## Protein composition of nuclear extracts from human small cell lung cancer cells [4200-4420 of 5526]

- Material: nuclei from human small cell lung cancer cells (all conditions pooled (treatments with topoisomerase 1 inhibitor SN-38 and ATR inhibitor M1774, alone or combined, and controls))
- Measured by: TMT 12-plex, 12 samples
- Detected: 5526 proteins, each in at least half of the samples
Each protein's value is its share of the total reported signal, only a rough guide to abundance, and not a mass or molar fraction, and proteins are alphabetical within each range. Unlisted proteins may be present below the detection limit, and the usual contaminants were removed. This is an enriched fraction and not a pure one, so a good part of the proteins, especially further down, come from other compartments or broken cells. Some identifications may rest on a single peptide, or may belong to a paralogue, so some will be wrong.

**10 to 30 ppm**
Gene	Accession	Protein	Known location
ABCB10	Q9NRK6	ATP-binding cassette sub-family B member 10, mitochondrial	mitochondrion
ABHD16A	O95870	Phosphatidylserine lipase ABHD16A	membrane
ABLIM2	Q6H8Q1	Actin-binding LIM protein 2	cytoplasm
ACADSB	P45954	Short/branched chain specific acyl-CoA dehydrogenase, mitochondrial	mitochondrion
ACO1	P21399	Cytoplasmic aconitate hydratase	cytoplasm and cytosol
ADIPOR1	Q96A54	Adiponectin receptor protein 1	cell membrane
AGAP3	Q96P47	Arf-GAP with GTPase, ANK repeat and PH domain-containing protein 3	cytoplasm
AKR7A2	O43488	Aflatoxin B1 aldehyde reductase member 2	mitochondrion and Golgi
APOL2	Q9BQE5	Apolipoprotein L2	cytoplasm
APP	P05067	Amyloid-beta precursor protein	cell membrane and membrane
ARG2	P78540	Arginase-2, mitochondrial	mitochondrion
ARHGAP32	A7KAX9	Rho GTPase-activating protein 32	postsynaptic density and cell projection
ARHGAP5	Q13017	Rho GTPase-activating protein 5	cytoplasm and cell membrane
ARPP19	P56211	cAMP-regulated phosphoprotein 19	cytoplasm
ASMTL	O95671	Probable bifunctional dTTP/UTP pyrophosphatase/methyltransferase protein	
ATP2A1	O14983	Sarcoplasmic/endoplasmic reticulum calcium ATPase 1	endoplasmic reticulum and sarcoplasmic reticulum membrane
ATP2B3	Q16720	Plasma membrane calcium-transporting ATPase 3	cell membrane and presynaptic cell membrane
ATXN2	Q99700	Ataxin-2	cytoplasm
AXIN1	O15169	Axin-1	cytoplasm and nucleus
BIRC6	Q9NR09	Dual E2 ubiquitin-conjugating enzyme/E3 ubiquitin-protein ligase BIRC6	Golgi and endosome
BLOC1S6	Q9UL45	Biogenesis of lysosome-related organelles complex 1 subunit 6	cytoplasm and membrane
BOLA3	Q53S33	BolA-like protein 3	mitochondrion
BSDC1	Q9NW68	BSD domain-containing protein 1	
C15orf40	Q8WUR7	UPF0235 protein C15orf40	
CAB39	Q9Y376	Calcium-binding protein 39	cytoplasm
CASP3	P42574	Caspase-3	cytoplasm
CCDC194	A0A1B0GVG4	Coiled-coil domain-containing protein 194	
CCNB2	O95067	G2/mitotic-specific cyclin-B2	
CDC34	P49427	Ubiquitin-conjugating enzyme E2 R1	cytoplasm and nucleus
CDCA5	Q96FF9	Sororin	nucleus and chromosome
CENPN	Q96H22	Centromere protein N	nucleus and chromosome
CEP192	Q8TEP8	Centrosomal protein of 192 kDa	cytoplasm and cytoskeleton
CEP85	Q6P2H3	Centrosomal protein of 85 kDa	cytoplasm and cytoskeleton
CFAP418	Q96NL8	Cilia- and flagella-associated protein 418	cytoplasm and photoreceptor inner segment
CHCHD1	Q96BP2	Small ribosomal subunit protein mS37	mitochondrion and nucleus
CHDH	Q8NE62	Choline dehydrogenase, mitochondrial	mitochondrion
CIAO1	O76071	Probable cytosolic iron-sulfur protein assembly protein CIAO1	cytoplasm
CMBL	Q96DG6	Carboxymethylenebutenolidase homolog	cytoplasm and cytosol
COG2	Q14746	Conserved oligomeric Golgi complex subunit 2	Golgi
COG5	Q9UP83	Conserved oligomeric Golgi complex subunit 5	cytoplasm and cytosol
COL12A1	Q99715	Collagen alpha-1(XII) chain	secreted and extracellular space
COQ8B	Q96D53	Atypical kinase COQ8B, mitochondrial	mitochondrion and cytoplasm
COX7A2L	O14548	Cytochrome c oxidase subunit 7A2-like, mitochondrial	mitochondrion
CTNNA3	Q9UI47	Catenin alpha-3	cytoplasm and cytoskeleton
CXADR	P78310	Coxsackievirus and adenovirus receptor	cell membrane and basolateral cell membrane
DCTN6	O00399	Dynactin subunit 6	cytoplasm and cytoskeleton
DEGS1	O15121	Sphingolipid delta(4)-desaturase DES1	mitochondrion and endoplasmic reticulum
DNAJC21	Q5F1R6	DnaJ homolog subfamily C member 21	cytoplasm and nucleus
DXO	O77932	Decapping and exoribonuclease protein	nucleus
E2F4	Q16254	Transcription factor E2F4	nucleus
EDDM3B	P56851	Epididymal secretory protein E3-beta	secreted
EEF1AKMT4	P0DPD7	EEF1A lysine methyltransferase 4	
ELOVL2	Q9NXB9	Very long chain fatty acid elongase 2	endoplasmic reticulum
ELP2	Q6IA86	Elongator complex protein 2	cytoplasm and nucleus
EPC2	Q52LR7	Enhancer of polycomb homolog 2	nucleus
ERICH1	Q86X53	Glutamate-rich protein 1	
ESPL1	Q14674	Separin	cytoplasm and nucleus
EXOSC4	Q9NPD3	Exosome complex component RRP41	cytoplasm and nucleus
FADS1	O60427	Acyl-CoA (8-3)-desaturase	endoplasmic reticulum and mitochondrion
FARS2	O95363	Phenylalanine--tRNA ligase, mitochondrial	mitochondrion
FBXL15	Q9H469	F-box/LRR-repeat protein 15	cytoplasm
FLAD1	Q8NFF5	FAD synthase	mitochondrion and cytoplasm
FMC1	Q96HJ9	Protein FMC1 homolog	mitochondrion
FN3KRP	Q9HA64	Ketosamine-3-kinase	
FOXK2	Q01167	Forkhead box protein K2	nucleus and cytoplasm
FOXN4	Q96NZ1	Forkhead box protein N4	nucleus
FOXO3	O43524	Forkhead box protein O3	cytoplasm and cytosol
FRA10AC1	Q70Z53	Protein FRA10AC1	nucleus
FRRS1L	Q9P0K9	DOMON domain-containing protein FRRS1L	cell membrane and synapse
FYN	P06241	Tyrosine-protein kinase Fyn	cytoplasm and nucleus
GDE1	Q9NZC3	Glycerophosphodiester phosphodiesterase 1	cell membrane and cytoplasmic vesicle membrane
GOLGA7	Q7Z5G4	Golgin subfamily A member 7	Golgi
GOSR1	O95249	Golgi SNAP receptor complex member 1	Golgi
GPATCH1	Q9BRR8	G patch domain-containing protein 1	
GUF1	Q8N442	Translation factor GUF1, mitochondrial	mitochondrion
H1-6	P22492	Histone H1t	nucleus and chromosome
HIBADH	P31937	3-hydroxyisobutyrate dehydrogenase, mitochondrial	mitochondrion
IAH1	Q2TAA2	Isoamyl acetate-hydrolyzing esterase 1 homolog	
IMPDH1	P20839	Inosine-5'-monophosphate dehydrogenase 1	cytoplasm and nucleus
IRGQ	Q8WZA9	Immunity-related GTPase family Q protein	lysosome and cytoplasmic vesicle
ISCA2	Q86U28	Iron-sulfur cluster assembly 2 homolog, mitochondrial	mitochondrion
ISG20L2	Q9H9L3	Interferon-stimulated 20 kDa exonuclease-like 2	nucleus and nucleolus
IVNS1ABP	Q9Y6Y0	Influenza virus NS1A-binding protein	cytoplasm and cytoskeleton
JADE1	Q6IE81	Protein Jade-1	nucleus and chromosome
KAT6B	Q8WYB5	Histone acetyltransferase KAT6B	nucleus
KCTD3	Q9Y597	BTB/POZ domain-containing protein KCTD3	cell membrane
KCTD9	Q7L273	BTB/POZ domain-containing protein KCTD9	
KMT5A	Q9NQR1	N-lysine methyltransferase KMT5A	nucleus and chromosome
LIPE	Q05469	Hormone-sensitive lipase	cell membrane and membrane
LMBRD1	Q9NUN5	Lysosomal cobalamin transport escort protein LMBD1	endoplasmic reticulum and lysosome
LONRF2	Q1L5Z9	LON peptidase N-terminal domain and RING finger protein 2	
LRCH1	Q9Y2L9	Leucine-rich repeat and calponin homology domain-containing protein 1	cytoplasm
LTA4H	P09960	Leukotriene A-4 hydrolase	cytoplasm
MAFK	O60675	Transcription factor MafK	nucleus
MAGED4	Q96JG8	Melanoma-associated antigen D4	
MAP2K7	O14733	Dual specificity mitogen-activated protein kinase kinase 7	nucleus and cytoplasm
MAPRE3	Q9UPY8	Microtubule-associated protein RP/EB family member 3	cytoplasm and cytoskeleton
MELK	Q14680	Maternal embryonic leucine zipper kinase	cell membrane
MEX3A	A1L020	RNA-binding protein MEX3A	cytoplasm and nucleus
MFN1	Q8IWA4	Mitofusin-1	mitochondrion and cytoplasm
MIEF1	L0R8F8	Mitochondrial ribosome and complex I assembly factor AltMIEF1	mitochondrion
MIOS	Q9NXC5	GATOR2 complex protein MIOS	lysosome
MPHOSPH6	Q99547	M-phase phosphoprotein 6	nucleus and nucleolus
MRGBP	Q9NV56	MRG/MORF4L-binding protein	nucleus
MRM2	Q9UI43	rRNA methyltransferase 2, mitochondrial	mitochondrion
MRPL46	Q9H2W6	Large ribosomal subunit protein mL46	mitochondrion
MRPL52	Q86TS9	Large ribosomal subunit protein mL52	mitochondrion
MRPL57	Q9BQC6	Large ribosomal subunit protein mL63	mitochondrion
MRPS18A	Q9NVS2	Large ribosomal subunit protein mL66	mitochondrion
MSL3B	P0C860	MSL complex subunit 3B	nucleus
MTARC1	Q5VT66	Mitochondrial amidoxime-reducing component 1	mitochondrion and membrane
MTG1	Q9BT17	Mitochondrial ribosome-associated GTPase 1	mitochondrion
MTPAP	Q9NVV4	Poly(A) RNA polymerase, mitochondrial	cytoplasm and mitochondrion
MVD	P53602	Diphosphomevalonate decarboxylase	cytoplasm
MYC	P01106	Myc proto-oncogene protein	nucleus and nucleoplasm
MYD88	Q99836	Myeloid differentiation primary response protein MyD88	cytoplasm and nucleus
MYO1E	Q12965	Unconventional myosin-Ie	cytoplasm and cytoskeleton
NAXD	Q8IW45	ATP-dependent (S)-NAD(P)H-hydrate dehydratase	mitochondrion
NEMP1	O14524	Nuclear envelope integral membrane protein 1	nucleus
NFIC	P08651	Nuclear factor 1 C-type	nucleus
NFIL3	Q16649	Nuclear factor interleukin-3-regulated protein	nucleus
NHERF1	O14745	Na(+)/H(+) exchange regulatory cofactor NHE-RF1	cytoplasm and apical cell membrane
NHLRC2	Q8NBF2	NHL repeat-containing protein 2	cytoplasm and cytosol
NKTR	P30414	NK-tumor recognition protein	cell membrane
NPDC1	Q9NQX5	Neural proliferation differentiation and control protein 1	membrane
NR2F6	P10588	Nuclear receptor subfamily 2 group F member 6	nucleus
NRM	Q8IXM6	Nurim	nucleus
NSD1	Q96L73	Histone-lysine N-methyltransferase, H3 lysine-36 specific	nucleus and chromosome
NSUN6	Q8TEA1	tRNA (cytosine(72)-C(5))-methyltransferase NSUN6	cytoplasm
NUDT5	Q9UKK9	ADP-sugar pyrophosphatase	nucleus
OAS3	Q9Y6K5	2'-5'-oligoadenylate synthase 3	cytoplasm and nucleus
OPTN	Q96CV9	Optineurin	cytoplasm and perinuclear region
OS9	Q13438	Protein OS-9	endoplasmic reticulum
OSBPL10	Q9BXB5	Oxysterol-binding protein-related protein 10	cytoplasm and cytoskeleton
OTUD3	Q5T2D3	OTU domain-containing protein 3	cytoplasm and nucleus
OXA1L	Q15070	Mitochondrial inner membrane protein OXA1L	mitochondrion
P3H3	Q8IVL6	Prolyl 3-hydroxylase 3	endoplasmic reticulum
PAAF1	Q9BRP4	Proteasomal ATPase-associated factor 1	
PCGF1	Q9BSM1	Polycomb group RING finger protein 1	nucleus
PDXK	O00764	Pyridoxal kinase	cytoplasm and cytosol
PDZRN3	Q9UPQ7	E3 ubiquitin-protein ligase PDZRN3	synapse and cytoplasm
PGP	A6NDG6	Glycerol-3-phosphate phosphatase	
PI4K2A	Q9BTU6	Phosphatidylinositol 4-kinase type 2-alpha	Golgi and membrane raft
PIAS3	Q9Y6X2	E3 SUMO-protein ligase PIAS3	cytoplasm and nucleus
PLP2	Q04941	Proteolipid protein 2	membrane
PLXNA1	Q9UIW2	Plexin-A1	cell membrane
PNISR	Q8TF01	Arginine/serine-rich protein PNISR	nucleus
POLR3B	Q9NW08	DNA-directed RNA polymerase III subunit RPC2	nucleus and cytoplasm
POP4	O95707	Ribonuclease P protein subunit p29	nucleus and nucleolus
POTEF	A5A3E0	POTE ankyrin domain family member F	cytoplasm and cell cortex
PRKAG1	P54619	5'-AMP-activated protein kinase subunit gamma-1	
PROSER1	Q86XN7	Proline and serine-rich protein 1	
PSMF1	Q92530	Proteasome inhibitor PI31 subunit	cytoplasm and endoplasmic reticulum
PSMG1	O95456	Proteasome assembly chaperone 1	cytoplasm and endoplasmic reticulum
PSMG3	Q9BT73	Proteasome assembly chaperone 3	
PTPRZ1	P23471	Receptor-type tyrosine-protein phosphatase zeta	cell membrane and secreted
PXN	P49023	Paxillin	cytoplasm and cytoskeleton
PYGO2	Q9BRQ0	Pygopus homolog 2	nucleus
RABGGTA	Q92696	Geranylgeranyl transferase type-2 subunit alpha	
RAD54L	Q92698	DNA repair and recombination protein RAD54-like	nucleus
RAP1GAP2	Q684P5	Rap1 GTPase-activating protein 2	cytoplasm and perinuclear region
RASGRP1	O95267	RAS guanyl-releasing protein 1	cytoplasm and cytosol
RBBP8	Q99708	DNA endonuclease RBBP8	nucleus and chromosome
RELA	Q04206	Transcription factor p65	nucleus and cytoplasm
RER1	O15258	Protein RER1	Golgi
RGS12	O14924	Regulator of G-protein signaling 12	nucleus and cytoplasm
RGS7	P49802	Regulator of G-protein signaling 7	cytoplasm and cytosol
RICTOR	Q6R327	Rapamycin-insensitive companion of mTOR	cell membrane and endoplasmic reticulum
RNF113A	O15541	E3 ubiquitin-protein ligase RNF113A	nucleus
RNF13	O43567	E3 ubiquitin-protein ligase RNF13	endoplasmic reticulum and late endosome membrane
RPP25L	Q8N5L8	Ribonuclease P protein subunit p25-like protein	nucleus
RTN1	Q16799	Reticulon-1	endoplasmic reticulum and Golgi
RYR3	Q15413	Ryanodine receptor 3	sarcoplasmic reticulum membrane
SDR39U1	Q9NRG7	Epimerase family protein SDR39U1	
SIPA1L3	O60292	Signal-induced proliferation-associated 1-like protein 3	apical cell membrane
SKP2	Q13309	S-phase kinase-associated protein 2	cytoplasm and nucleus
SLC25A29	Q8N8R3	Mitochondrial basic amino acids transporter	mitochondrion
SLC35F6	Q8N357	Solute carrier family 35 member F6	mitochondrion and lysosome
SLC43A3	Q8NBI5	Equilibrative nucleobase transporter 1	basolateral cell membrane
SOX13	Q9UN79	Transcription factor SOX-13	nucleus and cytoplasm
SPC25	Q9HBM1	Kinetochore protein Spc25	nucleus and chromosome
ST8SIA5	O15466	Alpha-2,8-sialyltransferase 8E	Golgi
STMN3	Q9NZ72	Stathmin-3	Golgi and cell projection
TAF7	Q15545	Transcription initiation factor TFIID subunit 7	nucleus
TAOK3	Q9H2K8	Serine/threonine-protein kinase TAO3	cytoplasm and cell membrane
TBC1D23	Q9NUY8	TBC1 domain family member 23	Golgi and cytoplasmic vesicle
TBC1D24	Q9ULP9	TBC1 domain family member 24	cell membrane and cytoplasm
TEDC1	Q86SX3	Tubulin epsilon and delta complex protein 1	cell projection and cilium
TFB1M	Q8WVM0	Dimethyladenosine transferase 1, mitochondrial	mitochondrion
TFEB	P19484	Transcription factor EB	nucleus and cytoplasm
TFPT	P0C1Z6	TCF3 fusion partner	nucleus
TMEM132B	Q14DG7	Transmembrane protein 132B	membrane
TMEM33	P57088	Transmembrane protein 33	endoplasmic reticulum and melanosome
TNFAIP8	O95379	Tumor necrosis factor alpha-induced protein 8	cytoplasm
TOMM6	Q96B49	Mitochondrial import receptor subunit TOM6 homolog	mitochondrion
TRAPPC5	Q8IUR0	Trafficking protein particle complex subunit 5	Golgi and endoplasmic reticulum
TRIP4	Q15650	Activating signal cointegrator 1	nucleus and cytoplasm
TXN2	Q99757	Thioredoxin, mitochondrial	mitochondrion
UBAP2	Q5T6F2	Ubiquitin-associated protein 2	nucleus and chromosome
UBE2D1	P51668	Ubiquitin-conjugating enzyme E2 D1	cytoplasm
UBE2O	Q9C0C9	(E3-independent) E2 ubiquitin-conjugating enzyme	cytoplasm and nucleus
UBE2V2	Q15819	Ubiquitin-conjugating enzyme E2 variant 2	
UBQLN4	Q9NRR5	Ubiquilin-4	nucleus and cytoplasm
VAT1	Q99536	Synaptic vesicle membrane protein VAT-1 homolog	cytoplasm and mitochondrion
VKORC1	Q9BQB6	Vitamin K epoxide reductase complex subunit 1	endoplasmic reticulum
VLDLR	P98155	Very low-density lipoprotein receptor	cell membrane and membrane
VMA12	Q8N511	Vacuolar ATPase assembly protein VMA12	cytoplasmic vesicle and copi-coated vesicle membrane
VMP1	Q96GC9	Vacuole membrane protein 1	endoplasmic reticulum and cell membrane
VPS45	Q9NRW7	Vacuolar protein sorting-associated protein 45	Golgi and endosome membrane
WDR24	Q96S15	GATOR2 complex protein WDR24	lysosome
XPO4	Q9C0E2	Exportin-4	cytoplasm and nucleus
ZBTB7A	O95365	Zinc finger and BTB domain-containing protein 7A	nucleus
ZC3H7B	Q9UGR2	Zinc finger CCCH domain-containing protein 7B	nucleus
ZC3H8	Q8N5P1	Zinc finger CCCH domain-containing protein 8	nucleus
ZCCHC17	Q9NP64	Zinc finger CCHC domain-containing protein 17	nucleus and nucleolus
ZCCHC3	Q9NUD5	Zinc finger CCHC domain-containing protein 3	cytoplasm
ZNF131	P52739	Zinc finger protein 131	nucleus
ZNF281	Q9Y2X9	Zinc finger protein 281	nucleus
ZNF316	A6NFI3	Zinc finger protein 316	nucleus
ZNF496	Q96IT1	Zinc finger protein 496	nucleus
ZNF800	Q2TB10	Zinc finger protein 800	nucleus